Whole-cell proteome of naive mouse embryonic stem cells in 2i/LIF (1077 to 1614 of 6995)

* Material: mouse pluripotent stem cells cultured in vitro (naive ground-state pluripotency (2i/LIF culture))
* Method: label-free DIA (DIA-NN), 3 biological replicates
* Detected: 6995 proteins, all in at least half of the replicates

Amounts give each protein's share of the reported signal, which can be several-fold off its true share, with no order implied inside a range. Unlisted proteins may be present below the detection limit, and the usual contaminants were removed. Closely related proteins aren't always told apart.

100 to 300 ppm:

| symbol | description |
| --- | --- |
| Acads | Short-chain specific acyl-CoA dehydrogenase, mitochondrial |
| Acot13 | Acyl-coenzyme A thioesterase 13 |
| Adap1 | ArfGAP with dual PH domains 1 |
| Aim2 | Interferon-inducible protein AIM2 |
| Ankle2 | Ankyrin repeat and LEM domain-containing protein 2 |
| Anln | Anillin |
| Ap1b1 | AP-1 complex subunit beta-1 |
| Ap2m1 | AP-2 complex subunit mu |
| Apip | Methylthioribulose-1-phosphate dehydratase |
| Arl3 | ADP-ribosylation factor-like protein 3 |
| Arpc2 | Actin-related protein 2/3 complex subunit 2 |
| Atp5f1d | ATP synthase F(1) complex subunit delta, mitochondrial |
| Atp5mk | ATP synthase F(0) complex subunit k, mitochondrial |
| Atp5pf | ATP synthase peripheral stalk subunit F6, mitochondrial |
| Atp6v1d | V-type proton ATPase subunit D |
| Bcas2 | Pre-mRNA-splicing factor SPF27 |
| Blvrb | Flavin reductase (NADPH) |
| Bms1 | BMS1 homolog, ribosome assembly protein (Yeast) |
| Cachd1 | VWFA and cache domain-containing protein 1 |
| Casp3 | Caspase-3 |
| Ccar1 | Cell division cycle and apoptosis regulator protein 1 |
| Ccdc124 | Coiled-coil domain-containing protein 124 |
| Cdk11b | Cyclin-dependent kinase 11B |
| Cebpz | CCAAT/enhancer-binding protein zeta |
| Ciapin1 | Anamorsin |
| Cirbp | Cold-inducible RNA-binding protein |
| Clpx | ATP-dependent clpX-like chaperone, mitochondrial |
| Cltb | Clathrin light chain B |
| Cndp2 | Cytosolic non-specific dipeptidase |
| Cnpy2 | Protein canopy homolog 2 |
| Colgalt1 | Procollagen galactosyltransferase 1 |
| Cops5 | COP9 signalosome complex subunit 5 |
| Cox7c | Cytochrome c oxidase subunit 7C, mitochondrial |
| Creb1 | Cyclic AMP-responsive element-binding protein 1 |
| Csrp2 | Cysteine and glycine-rich protein 2 |
| Ctbp2 | C-terminal-binding protein 2 |
| Cul5 | Cullin-5 |
| Cyb5r3 | NADH-cytochrome b5 reductase 3 |
| Ddx56 | Probable ATP-dependent RNA helicase DDX56 |
| Dis3 | Exosome complex exonuclease RRP44 |
| Dlat | Dihydrolipoyllysine-residue acetyltransferase component of pyruvate dehydrogenase complex, mitochondrial |
| Dnajb11 | DnaJ homolog subfamily B member 11 |
| Dnm1l | Dynamin-1-like protein |
| Dync1li1 | Cytoplasmic dynein 1 light intermediate chain 1 |
| Dynll1 | Dynein light chain 1, cytoplasmic |
| Eed | Polycomb protein EED |
| Ehd1 | EH domain-containing protein 1 |
| Eif5b | Eukaryotic translation initiation factor 5B |
| Elob | Elongin-B |
| Elp2 | Elongator complex protein 2 |
| Emc8 | ER membrane protein complex subunit 8 |
| Ensa | Alpha-endosulfine |
| Epb41l2 | Band 4.1-like protein 2 |
| Erlin2 | Erlin-2 |
| Exosc3 | Exosome complex component RRP40 |
| Exosc5 | Exosome complex component RRP46 |
| Fig4 | Polyphosphoinositide phosphatase |
| Fip1l1 | Pre-mRNA 3'-end-processing factor FIP1 |
| Fkbp5 | Peptidyl-prolyl cis-trans isomerase FKBP5 |
| Fsaf1 | 40S small subunit processome assembly factor 1 |
| Ftsj3 | pre-rRNA 2'-O-ribose RNA methyltransferase FTSJ3 |
| G6pdx | Glucose-6-phosphate 1-dehydrogenase X |
| Gcn1 | Stalled ribosome sensor GCN1 |
| Gfm1 | Elongation factor G, mitochondrial |
| Gins4 | DNA replication complex GINS protein SLD5 |
| Gm49416 | Predicted gene, 49416 |
| Gmfb | Glia maturation factor beta |
| Gpd2 | Glycerol-3-phosphate dehydrogenase, mitochondrial |
| Gps1 | COP9 signalosome complex subunit 1 |
| Hadhb | Trifunctional enzyme subunit beta, mitochondrial |
| Hat1 | Histone acetyltransferase type B catalytic subunit |
| Hdlbp | Vigilin |
| Heatr3 | HEAT repeat-containing protein 3 |
| Hexim1 | Protein HEXIM1 |
| Hmga1 | High mobility group protein HMG-I/HMG-Y |
| Hpf1 | Histone PARylation factor 1 |
| Huwe1 | E3 ubiquitin-protein ligase HUWE1 |
| Ide | Insulin-degrading enzyme |
| Imp4 | U3 small nucleolar ribonucleoprotein protein IMP4 |
| Isoc2a | Isochorismatase domain-containing protein 2A |
| Itga6 | Integrin alpha-6 |
| Kif4 | Chromosome-associated kinesin KIF4 |
| Lamp1 | Lysosome-associated membrane glycoprotein 1 |
| Larp4 | La-related protein 4 |
| Llph | Protein LLP homolog |
| Lmna | Prelamin-A/C |
| Lsm12 | Protein LSM12 |
| Lyar | Cell growth-regulating nucleolar protein |
| Manf | Mesencephalic astrocyte-derived neurotrophic factor |
| Map1s | Microtubule-associated protein 1S |
| Metap1 | Methionine aminopeptidase 1 |
| Mphosph10 | U3 small nucleolar ribonucleoprotein protein MPP10 |
| Mrfap1 | MORF4 family-associated protein 1 |
| Mta2 | Metastasis-associated protein MTA2 |
| Mthfd2 | Bifunctional methylenetetrahydrofolate dehydrogenase/cyclohydrolase, mitochondrial |
| Mtres1 | Mitochondrial transcription rescue factor 1 |
| Myg1 | MYG1 exonuclease |
| Myl12a | Myosin, light chain 12A, regulatory, non-sarcomeric |
| Myof | Myoferlin |
| Naa10 | N-alpha-acetyltransferase 10 |
| Napa | Alpha-soluble NSF attachment protein |
| Ncapd2 | Condensin complex subunit 1 |
| Ndufs1 | NADH-ubiquinone oxidoreductase 75 kDa subunit, mitochondrial |
| Ndufs2 | NADH dehydrogenase [ubiquinone] iron-sulfur protein 2, mitochondrial |
| Noc4l | Nucleolar complex protein 4 homolog |
| Nol11 | Nucleolar protein 11 |
| Nol7 | U3 small nucleolar RNA-associated protein NOL7 |
| Nop14 | Nucleolar protein 14 |
| Nop16 | Nucleolar protein 16 |
| Nubp1 | Cytosolic Fe-S cluster assembly factor NUBP1 |
| Numa1 | Nuclear mitotic apparatus protein 1 |
| Nup107 | Nuclear pore complex protein Nup107 |
| Nup205 | Nucleoporin 205 |
| Nup88 | Nuclear pore complex protein Nup88 |
| Nxf1 | Nuclear RNA export factor 1 |
| Oat | Ornithine aminotransferase, mitochondrial |
| Ogdh | 2-oxoglutarate dehydrogenase complex component E1 |
| Ogt | UDP-N-acetylglucosamine--peptide N-acetylglucosaminyltransferase 110 kDa subunit |
| Pacsin2 | Protein kinase C and casein kinase substrate in neurons protein 2 |
| Pak4 | Serine/threonine-protein kinase PAK 4 |
| Pcm1 | Pericentriolar material 1 protein |
| Pdcd2 | Programmed cell death protein 2 |
| Pelp1 | Proline-, glutamic acid- and leucine-rich protein 1 |
| Pex14 | Peroxisomal membrane protein PEX14 |
| Pfdn1 | Prefoldin subunit 1 |
| Pfdn4 | Prefoldin subunit 4 |
| Pgm3 | Phosphoacetylglucosamine mutase |
| Plpbp | Pyridoxal phosphate homeostasis protein |
| Pmm2 | Phosphomannomutase 2 |
| Pmvk | Phosphomevalonate kinase |
| Polr1a | DNA-directed RNA polymerase I subunit RPA1 |
| Pou5f1 | POU domain, class 5, transcription factor 1 |
| Ppan | Suppressor of SWI4 1 homolog |
| Ppih | Peptidyl-prolyl cis-trans isomerase H |
| Ppp1cb | Serine/threonine-protein phosphatase PP1-beta catalytic subunit |
| Ppp4r2 | Serine/threonine-protein phosphatase 4 regulatory subunit 2 |
| Ppwd1 | Peptidylprolyl isomerase domain and WD repeat-containing protein 1 |
| Prmt5 | Protein arginine N-methyltransferase 5 |
| Prpsap1 | Phosphoribosyl pyrophosphate synthase-associated protein 1 |
| Prpsap2 | Phosphoribosyl pyrophosphate synthase-associated protein 2 |
| Psmb4 | Proteasome subunit beta type-4 |
| Psmb6 | Proteasome subunit beta type-6 |
| Psmd9 | 26S proteasome non-ATPase regulatory subunit 9 |
| Rab14 | Ras-related protein Rab-14 |
| Rars2 | Probable arginine--tRNA ligase, mitochondrial |
| Rbm12 | RNA-binding protein 12 |
| Rcn1 | Reticulocalbin-1 |
| Rnaseh2a | Ribonuclease H2 subunit A |
| Rpl7l1 | Large ribosomal subunit protein uL30-like 1 |
| Rprd1b | Regulation of nuclear pre-mRNA domain-containing protein 1B |
| Rrp15 | RRP15-like protein |
| Rrp7a | Ribosomal RNA-processing protein 7 homolog A |
| Sap30 | Histone deacetylase complex subunit SAP30 |
| Sbds | Ribosome maturation protein SBDS |
| Sec22b | Vesicle-trafficking protein SEC22b |
| Sephs1 | Selenide, water dikinase 1 |
| Sfn | 14-3-3 protein sigma |
| Smarcd1 | SWI/SNF-related matrix-associated actin-dependent regulator of chromatin subfamily D member 1 |
| Smarce1 | SWI/SNF-related matrix-associated actin-dependent regulator of chromatin subfamily E member 1 |
| Smc2 | Structural maintenance of chromosomes protein 2 |
| Snrpb2 | U2 small nuclear ribonucleoprotein B'' |
| Snrpc | U1 small nuclear ribonucleoprotein C |
| Snx12 | Sorting nexin-12 |
| Srrm1 | Serine/arginine repetitive matrix protein 1 |
| Ssbp1 | Single-stranded DNA-binding protein, mitochondrial |
| Stk24 | Serine/threonine-protein kinase 24 |
| Stoml2 | Stomatin-like protein 2, mitochondrial |
| Suclg2 | Succinate--CoA ligase [GDP-forming] subunit beta, mitochondrial |
| Supt5h | Transcription elongation factor SPT5 |
| Taf7 | Transcription initiation factor TFIID subunit 7 |
| Tasor | Protein TASOR |
| Tbca | Tubulin-specific chaperone A |
| Tcl1a | T-cell leukemia/lymphoma protein 1A |
| Tfg | TFG protein |
| Thoc3 | THO complex subunit 3 |
| Thop1 | Thimet oligopeptidase |
| Tial1 | Nucleolysin TIAR |
| Timm9 | Mitochondrial import inner membrane translocase subunit Tim9 |
| Tomm20 | Mitochondrial import receptor subunit TOM20 homolog |
| Tomm5 | Mitochondrial import receptor subunit TOM5 homolog |
| Tpm4 | Tropomyosin alpha-4 chain |
| Tpp2 | Tripeptidyl-peptidase 2 |
| Tra2a | Transformer-2 protein homolog alpha |
| Trip12 | E3 ubiquitin-protein ligase TRIP12 |
| Tsfm | Elongation factor Ts, mitochondrial |
| Tubg1 | Tubulin gamma-1 chain |
| Uap1l1 | UDP-N-acetylhexosamine pyrophosphorylase-like protein 1 |
| Ubap2 | Ubiquitin-associated protein 2 |
| Uqcrh | Cytochrome b-c1 complex subunit 6, mitochondrial |
| Usp39 | Ubiquitin carboxyl-terminal hydrolase 39 |
| Utp20 | Small subunit processome component 20 homolog |
| Utp4 | U3 small nucleolar RNA-associated protein 4 homolog |
| Vac14 | Protein VAC14 homolog |
| Vbp1 | Prefoldin subunit 3 |
| Vcl | Vinculin |
| Washc1 | WASH complex subunit 1 |
| Zc3h15 | Zinc finger CCCH domain-containing protein 15 |
| Zpr1 | Zinc finger protein ZPR1 |

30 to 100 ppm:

| symbol | description |
| --- | --- |
| Aatf | Protein AATF |
| Abi1 | Abl interactor 1 |
| Actr3 | Actin-related protein 3 |
| Acy1 | Aminoacylase-1 |
| Adk | Adenosine kinase |
| Adnp | Activity-dependent neuroprotector homeobox protein |
| Aen | Apoptosis-enhancing nuclease |
| Afdn | Afadin |
| Ak4 | Adenylate kinase 4, mitochondrial |
| Akap1 | A-kinase anchor protein 1, mitochondrial |
| Akap8 | A-kinase anchor protein 8 |
| Aldh4a1 | Delta-1-pyrroline-5-carboxylate dehydrogenase, mitochondrial |
| Amdhd2 | N-acetylglucosamine-6-phosphate deacetylase |
| Anxa5 | Annexin A5 |
| Ap2a2 | AP-2 complex subunit alpha-2 |
| Apoo | MICOS complex subunit Mic26 |
| Arf1 | ADP-ribosylation factor 1 |
| Arf4 | ADP-ribosylation factor 4 |
| Arglu1 | Arginine and glutamate-rich protein 1 |
| Arl2 | ADP-ribosylation factor-like protein 2 |
| Arpc1b | Actin-related protein 2/3 complex subunit 1B |
| Arpc5l | Actin-related protein 2/3 complex subunit 5-like protein |
| Atad1 | Outer mitochondrial transmembrane helix translocase |
| Atad3a | ATPase family AAA domain-containing protein 3A |
| Atp5pb | ATP synthase peripheral stalk subunit b, mitochondrial |
| Atp6v0d1 | V-type proton ATPase subunit d 1 |
| Atp6v1g1 | V-type proton ATPase subunit G 1 |
| Bacc1 | BPTF-associated chromatin complex component 1 |
| Bag6 | Large proline-rich protein BAG6 |
| Baz2a | Bromodomain adjacent to zinc finger domain protein 2A |
| Bcap31 | B-cell receptor-associated protein 31 |
| Bcat2 | Branched-chain-amino-acid aminotransferase, mitochondrial |
| Bdh1 | D-beta-hydroxybutyrate dehydrogenase, mitochondrial |
| Birc6 | Dual E2 ubiquitin-conjugating enzyme/E3 ubiquitin-protein ligase BIRC6 |
| Cbr3 | Carbonyl reductase [NADPH] 3 |
| Ccs | Copper chaperone for superoxide dismutase |
| Cd2ap | CD2-associated protein |
| Cdc123 | Translation initiation factor eIF2 assembly protein |
| Cdc34 | Ubiquitin-conjugating enzyme E2 R1 |
| Cdc73 | Parafibromin |
| Cdh1 | Cadherin-1 |
| Cert1 | Ceramide transfer protein |
| Cggbp1 | CGG triplet repeat-binding protein 1 |
| Chaf1a | Chromatin assembly factor 1 subunit A |
| Chchd3 | MICOS complex subunit Mic19 |
| Chordc1 | Cysteine and histidine-rich domain-containing protein 1 |
| Ckap5 | Cytoskeleton-associated protein 5 |
| Clns1a | Methylosome subunit pICln |
| Cnot1 | CCR4-NOT transcription complex subunit 1 |
| Cnot3 | CCR4-NOT transcription complex subunit 3 |
| Cops3 | COP9 signalosome complex subunit 3 |
| Cops8 | COP9 signalosome complex subunit 8 |
| Cpsf2 | Cleavage and polyadenylation specificity factor subunit 2 |
| Cpsf7 | Cleavage and polyadenylation specificity factor subunit 7 |
| Crk | Adapter molecule crk |
| Cryz | Quinone oxidoreductase |
| Csrp1 | Cysteine and glycine-rich protein 1 |
| Cstf2 | Cleavage stimulation factor subunit 2 |
| Cstf2t | Cleavage stimulation factor subunit 2 tau variant |
| Ctr9 | RNA polymerase-associated protein CTR9 homolog |
| Ctsb | Cathepsin B |
| Cul2 | Cullin-2 |
| Cyfip1 | Cytoplasmic FMR1-interacting protein 1 |
| Cyp51a1 | Lanosterol 14-alpha demethylase |
| Dcaf13 | DDB1- and CUL4-associated factor 13 |
| Dctn5 | Dynactin subunit 5 |
| Ddah2 | Putative hydrolase DDAH2 |
| Ddi2 | Protein DDI1 homolog 2 |
| Ddx20 | Probable ATP-dependent RNA helicase DDX20 |
| Ddx24 | ATP-dependent RNA helicase DDX24 |
| Ddx52 | Probable ATP-dependent RNA helicase DDX52 |
| Degs1 | Sphingolipid delta(4)-desaturase DES1 |
| Derpc | Decreased expression in renal and prostate cancer protein |
| Diaph3 | Protein diaphanous homolog 3 |
| Dna2 | DNA replication ATP-dependent helicase/nuclease DNA2 |
| Dnajb1 | DnaJ homolog subfamily B member 1 |
| Dnajc11 | DnaJ homolog subfamily C member 11 |
| Dnajc13 | DnaJ heat shock protein family (Hsp40) member C13 |
| Dnajc9 | DnaJ homolog subfamily C member 9 |
| Drg2 | Developmentally-regulated GTP-binding protein 2 |
| Dynlrb1 | Dynein light chain roadblock-type 1 |
| Edf1 | Endothelial differentiation-related factor 1 |
| Eif2b3 | Eukaryotic translation initiation factor 2B, subunit 3 |
| Eif4e2 | Eukaryotic translation initiation factor 4E type 2 |
| Eif6 | Eukaryotic translation initiation factor 6 |
| Elp3 | Elongator complex protein 3 |
| Emg1 | Ribosomal RNA small subunit methyltransferase NEP1 |
| Eml2 | Echinoderm microtubule-associated protein-like 2 |
| Esd | S-formylglutathione hydrolase |
| Exosc1 | Exosome complex component CSL4 |
| Exosc10 | Exosome complex component 10 |
| Exosc9 | Exosome complex component RRP45 |
| Fads1 | Acyl-CoA (8-3)-desaturase |
| Fam98b | Protein FAM98B |
| Fkbp8 | Peptidyl-prolyl cis-trans isomerase FKBP8 |
| Frg1 | Protein FRG1 |
| Fth1 | Ferritin heavy chain |
| Galk1 | Galactokinase |
| Gatd3 | Glutamine amidotransferase-like class 1 domain-containing protein 3, mitochondrial |
| Gclm | Glutamate--cysteine ligase regulatory subunit |
| Gfus | GDP-L-fucose synthase |
| Gigyf2 | GRB10-interacting GYF protein 2 |
| Gins2 | DNA replication complex GINS protein PSF2 |
| Glg1 | Golgi apparatus protein 1 |
| Gna13 | Guanine nucleotide-binding protein subunit alpha-13 |
| Gnl2 | Nucleolar GTP-binding protein 2 |
| Gnpnat1 | Glucosamine 6-phosphate N-acetyltransferase |
| Gpt2 | Alanine aminotransferase 2 |
| Gpx1 | Glutathione peroxidase 1 |
| Gpx4 | Phospholipid hydroperoxide glutathione peroxidase GPX4 |
| Grb2 | Growth factor receptor-bound protein 2 |
| Grwd1 | Glutamate-rich WD repeat-containing protein 1 |
| Gtf2e1 | General transcription factor IIE subunit 1 |
| Gtf2e2 | General transcription factor IIE subunit 2 |
| Gtf2f1 | General transcription factor IIF subunit 1 |
| Gtf2f2 | General transcription factor IIF subunit 2 |
| Gtpbp1 | GTP-binding protein 1 |
| H1-0 | Histone H1.0 |
| H2ac21 | Histone H2A type 2-B |
| Hddc2 | 5'-deoxynucleotidase HDDC2 |
| Heatr1 | HEAT repeat-containing protein 1 |
| Hebp1 | Heme-binding protein 1 |
| Herc4 | Probable E3 ubiquitin-protein ligase HERC4 |
| Hexb | Beta-hexosaminidase subunit beta |
| Hmbs | Porphobilinogen deaminase |
| Hmces | Abasic site processing protein HMCES |
| Hnrnpll | Heterogeneous nuclear ribonucleoprotein L-like |
| Hnrnpul1 | Heterogeneous nuclear ribonucleoprotein U-like protein 1 |
| Hsd17b4 | Peroxisomal multifunctional enzyme type 2 |
| Igf2bp2 | Insulin-like growth factor 2 mRNA-binding protein 2 |
| Impa2 | Inositol monophosphatase 2 |
| Ipo7 | Importin-7 |
| Ist1 | IST1 homolog |
| Isyna1 | Inositol-3-phosphate synthase 1 |
| Iws1 | Protein IWS1 homolog |
| Kif2a | Kinesin-like protein KIF2A |
| Kif2c | Kinesin-like protein KIF2C |
| Knop1 | Lysine-rich nucleolar protein 1 |
| Ktn1 | Kinectin |
| Lactb2 | Endoribonuclease LACTB2 |
| Lage3 | EKC/KEOPS complex subunit Lage3 |
| Lamc1 | Laminin subunit gamma-1 |
| Larp7 | La-related protein 7 |
| Lsg1 | Large subunit GTPase 1 homolog |
| Lsm14b | Protein LSM14 homolog B |
| Luc7l2 | Putative RNA-binding protein Luc7-like 2 |
| Luzp1 | Leucine zipper protein 1 |
| Ly75 | Lymphocyte antigen 75 |
| Lzic | Protein LZIC |
| M6pr | Cation-dependent mannose-6-phosphate receptor |
| Maoa | Amine oxidase [flavin-containing] A |
| Map2k1 | Dual specificity mitogen-activated protein kinase kinase 1 |
| Mbd3 | Methyl-CpG-binding domain protein 3 |
| Mcts1 | Malignant T-cell-amplified sequence 1 |
| Med25 | Mediator of RNA polymerase II transcription subunit 25 |
| Mki67 | Proliferation marker protein Ki-67 |
| Morf4l1 | Mortality factor 4-like protein 1 |
| Mpi | Mannose-6-phosphate isomerase |
| Mrpl21 | Large ribosomal subunit protein bL21m |
| Mrpl55 | Large ribosomal subunit protein mL55 |
| Mrps17 | Small ribosomal subunit protein uS17m |
| Mrps23 | Small ribosomal subunit protein mS23 |
| Msto1 | Protein misato homolog 1 |
| Mtarc2 | Mitochondrial amidoxime reducing component 2 |
| Mtch2 | Mitochondrial carrier homolog 2 |
| Mtm1 | Myotubularin |
| Mvp | Major vault protein |
| Mydgf | Myeloid-derived growth factor |
| Myl9 | Myosin regulatory light polypeptide 9 |
| Naa35 | N-alpha-acetyltransferase 35, NatC auxiliary subunit |
| Nae1 | NEDD8-activating enzyme E1 regulatory subunit |
| Ncam1 | Neural cell adhesion molecule 1 |
| Ncapg | Non-SMC condensin I complex, subunit G |
| Ndufa10 | NADH dehydrogenase [ubiquinone] 1 alpha subcomplex subunit 10, mitochondrial |
| Ndufa2 | NADH dehydrogenase [ubiquinone] 1 alpha subcomplex subunit 2 |
| Ndufa6 | NADH dehydrogenase [ubiquinone] 1 alpha subcomplex subunit 6 |
| Ndufa8 | NADH dehydrogenase [ubiquinone] 1 alpha subcomplex subunit 8 |
| Ndufb3 | NADH dehydrogenase [ubiquinone] 1 beta subcomplex subunit 3 |
| Nelfe | Negative elongation factor E |
| Nherf1 | Na(+)/H(+) exchange regulatory cofactor NHE-RF1 |
| Nhp2 | H/ACA ribonucleoprotein complex subunit 2 |
| Noc2l | Nucleolar complex protein 2 homolog |
| Nop10 | H/ACA ribonucleoprotein complex subunit 3 |
| Nop53 | Ribosome biogenesis protein NOP53 |
| Nrdc | Nardilysin |
| Nsa2 | Ribosome biogenesis protein NSA2 homolog |
| Nufip2 | FMR1-interacting protein NUFIP2 |
| Nup133 | Nuclear pore complex protein Nup133 |
| Nup153 | Nuclear pore complex protein Nup153 |
| Nup214 | Nuclear pore complex protein Nup214 |
| Nup54 | Nuclear pore complex protein Nup54 |
| Nup98 | Nuclear pore complex protein Nup98-Nup96 |
| Nvl | Nuclear valosin-containing protein-like |
| Orc1 | Origin recognition complex subunit 1 |
| Pafah1b2 | Platelet-activating factor acetylhydrolase IB subunit alpha2 |
| Parp2 | Poly [ADP-ribose] polymerase 2 |
| Pdcd10 | Programmed cell death protein 10 |
| Pds5a | Sister chromatid cohesion protein PDS5 homolog A |
| Phf5a | PHD finger-like domain-containing protein 5A |
| Pin4 | Peptidyl-prolyl cis-trans isomerase NIMA-interacting 4 |
| Pipox | Peroxisomal sarcosine oxidase |
| Pir | Pirin |
| Pitrm1 | Presequence protease, mitochondrial |
| Plekhf2 | Pleckstrin homology domain-containing family F member 2 |
| Pnn | Pinin |
| Pno1 | RNA-binding protein PNO1 |
| Pnpt1 | Polyribonucleotide nucleotidyltransferase 1, mitochondrial |
| Pola2 | DNA polymerase alpha subunit B |
| Pold1 | DNA polymerase delta catalytic subunit |
| Polr1c | DNA-directed RNA polymerases I and III subunit RPAC1 |
| Polr2b | DNA-directed RNA polymerase II subunit RPB2 |
| Polr2c | DNA-directed RNA polymerase II subunit RPB3 |
| Polr2g | DNA-directed RNA polymerase II subunit RPB7 |
| Pop1 | Processing of precursor 1, ribonuclease P/MRP family, (S. cerevisiae) |
| Ppa2 | Inorganic pyrophosphatase 2, mitochondrial |
| Ppat | Amidophosphoribosyltransferase |
| Ppp1r12a | Protein phosphatase 1 regulatory subunit 12A |
| Ppp1r7 | Protein phosphatase 1 regulatory subunit 7 |
| Ppp2r2a | Serine/threonine-protein phosphatase 2A 55 kDa regulatory subunit B alpha isoform |
| Ppp2r5d | Serine/threonine-protein phosphatase 2A 56 kDa regulatory subunit |
| Ppp4r1 | Serine/threonine-protein phosphatase 4 regulatory subunit 1 |
| Ppp6r3 | Serine/threonine-protein phosphatase 6 regulatory subunit 3 |
| Prdx5 | Peroxiredoxin-5, mitochondrial |
| Preb | Guanine nucleotide-exchange factor SEC12 |
| Prim1 | DNA primase small subunit |
| Prmt7 | Protein arginine N-methyltransferase 7 |
| Prpf31 | U4/U6 small nuclear ribonucleoprotein Prp31 |
| Prrc2c | Protein PRRC2C |
| Psmd5 | 26S proteasome non-ATPase regulatory subunit 5 |
| Psmd6 | 26S proteasome non-ATPase regulatory subunit 6 |
| Psmg1 | Proteasome assembly chaperone 1 |
| Pspc1 | Paraspeckle component 1 |
| Psrc1 | Proline/serine-rich coiled-coil protein 1 |
| Ptgr1 | Prostaglandin reductase 1 |
| Ptms | Parathymosin |
| Ptrh2 | Peptidyl-tRNA hydrolase 2, mitochondrial |
| Pum1 | Pumilio homolog 1 |
| Pum3 | Pumilio homolog 3 |
| Pus1 | Pseudouridylate synthase 1 homolog |
| Rab1a | Ras-related protein Rab-1A |
| Rab5c | Ras-related protein Rab-5C |
| Rab6a | Ras-related protein Rab-6A |
| Rab8b | Ras-related protein Rab-8B |
| Rabif | Guanine nucleotide exchange factor MSS4 |
| Rad21 | Double-strand-break repair protein rad21 homolog |
| Rai14 | Ankycorbin |
| Ramac | RNA guanine-N7 methyltransferase activating subunit |
| Raver1 | Ribonucleoprotein PTB-binding 1 |
| Rbm10 | RNA-binding protein 10 |
| Rbm27 | RNA-binding protein 27 |
| Rbpj | Recombining binding protein suppressor of hairless |
| Rbpms2 | RNA-binding protein with multiple splicing 2 |
| Rcl1 | RNA 3'-terminal phosphate cyclase-like protein |
| Rfc1 | Replication factor C subunit 1 |
| Rfc5 | Replication factor C subunit 5 |
| Rida | 2-iminobutanoate/2-iminopropanoate deaminase |
| Rnf2 | E3 ubiquitin-protein ligase RING2 |
| Rpl22l1 | Ribosomal protein eL22-like 1 |
| Rpn2 | Dolichyl-diphosphooligosaccharide--protein glycosyltransferase subunit 2 |
| Rpp25 | Ribonuclease P protein subunit p25 |
| Rps19bp1 | Active regulator of SIRT1 |
| Rrp12 | RRP12-like protein |
| S100a11 | Protein S100-A11 |
| Sall4 | Sal-like protein 4 |
| Samhd1 | Deoxynucleoside triphosphate triphosphohydrolase SAMHD1 |
| Sart1 | U4/U6.U5 tri-snRNP-associated protein 1 |
| Sart3 | Spliceosome associated factor 3, U4/U6 recycling protein |
| Scfd1 | Sec1 family domain-containing protein 1 |
| Scp2 | Sterol carrier protein 2 |
| Sdad1 | Protein SDA1 homolog |
| Sec11a | Signal peptidase complex catalytic subunit SEC11A |
| Sec16a | Protein transport protein Sec16A |
| Senp3 | Sentrin-specific protease 3 |
| Serpinb6 | Serpin B6 |
| Sfxn1 | Sideroflexin-1 |
| Sh3gl2 | Endophilin-A1 |
| Sin3a | Paired amphipathic helix protein Sin3a |
| Skic8 | Superkiller complex protein 8 |
| Smarca4 | SWI/SNF-related matrix-associated actin-dependent regulator of chromatin subfamily A member 4 |
| Smarcad1 | SWI/SNF-related matrix-associated actin-dependent regulator of chromatin subfamily A containing DEAD/H box 1 |
| Smarcb1 | SWI/SNF-related matrix-associated actin-dependent regulator of chromatin subfamily B member 1 |
| Smndc1 | Survival of motor neuron-related-splicing factor 30 |
| Snrnp27 | U4/U6.U5 small nuclear ribonucleoprotein 27 kDa protein |
| Snrpe | Small nuclear ribonucleoprotein E |
| Sntb2 | Beta-2-syntrophin |
| Spcs2 | Signal peptidase complex subunit 2 |
| Srp54 | Signal recognition particle subunit SRP54 |
| Stmn2 | Stathmin-2 |
| Strn3 | Striatin-3 |
| Sugp1 | SURP and G-patch domain-containing protein 1 |
| Supt6h | Transcription elongation factor SPT6 |
| Suz12 | Polycomb protein Suz12 |
| Tcof1 | Treacle protein |
| Tet1 | Methylcytosine dioxygenase TET1 |
| Tfrc | Transferrin receptor protein 1 |
| Thoc1 | THO complex subunit 1 |
| Tigar | Fructose-2,6-bisphosphatase TIGAR |
| Timm44 | Mitochondrial import inner membrane translocase subunit TIM44 |
| Timm50 | Mitochondrial import inner membrane translocase subunit TIM50 |
| Tjp2 | Tight junction protein 2 |
| Tln2 | Talin-2 |
| Tma7 | Translation machinery-associated protein 7 |
| Tmed10 | Transmembrane emp24 domain-containing protein 10 |
| Tns3 | Tensin-3 |
| Tom1 | Target of Myb1 membrane trafficking protein |
| Trh | Pro-thyrotropin-releasing hormone |
| Trim25 | E3 ubiquitin/ISG15 ligase TRIM25 |
| Trir | Telomerase RNA component interacting RNase |
| Trmt5 | tRNA (guanine(37)-N(1))-methyltransferase |
| Trnt1 | CCA tRNA nucleotidyltransferase 1, mitochondrial |
| Tsc22d1 | TSC22 domain family protein 1 |
| Txnrd1 | Thioredoxin reductase 1, cytoplasmic |
| Tyms | Thymidylate synthase |
| U2surp | U2 snRNP-associated SURP motif-containing protein |
| Uba3 | NEDD8-activating enzyme E1 catalytic subunit |
| Ube3a | Ubiquitin-protein ligase E3A |
| Ubl4a | Ubiquitin-like protein 4A |
| Ubqln1 | Ubiquilin-1 |
| Ubr7 | Putative E3 ubiquitin-protein ligase UBR7 |
| Uchl5 | Ubiquitin carboxyl-terminal hydrolase isozyme L5 |
| Ugdh | UDP-glucose 6-dehydrogenase |
| Uggt1 | UDP-glucose:glycoprotein glucosyltransferase 1 |
| Uqcrfs1 | Cytochrome b-c1 complex subunit Rieske, mitochondrial |
| Utp15 | U3 small nucleolar RNA-associated protein 15 homolog |
| Utp6 | U3 small nucleolar RNA-associated protein 6 homolog |
| Vapb | Vesicle-associated membrane protein-associated protein B |
| Vasp | Vasodilator-stimulated phosphoprotein |
| Wdhd1 | WD repeat and HMG-box DNA-binding protein 1 |
| Wdr18 | WD repeat-containing protein 18 |
| Wdr36 | WD repeat domain 36 |
| Wdr46 | WD repeat-containing protein 46 |
| Wdr75 | WD repeat-containing protein 75 |
| Wdr77 | Methylosome protein WDR77 |
| Xpnpep1 | Xaa-Pro aminopeptidase 1 |
| Xpo5 | Exportin-5 |
| Yes1 | Tyrosine-protein kinase Yes |
| Ythdf2 | YTH domain-containing family protein 2 |
| Zc3hc1 | Zinc finger C3HC-type protein 1 |
| Zranb2 | Zinc finger Ran-binding domain-containing protein 2 |
| Zwint | Outer kinetochore KNL1 complex subunit ZWINT |